Title: MSTO1, Protein misato homolog 1, Gallus gallus

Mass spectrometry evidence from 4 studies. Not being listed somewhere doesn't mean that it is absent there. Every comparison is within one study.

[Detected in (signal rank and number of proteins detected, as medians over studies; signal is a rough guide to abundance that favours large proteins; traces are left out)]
* DT40 cells: #2600 of 5100 (2 studies, 2200 to 2900)
* brain: #2900 of 6300 (1 study)
* liver: #2600 of 5300 (1 study)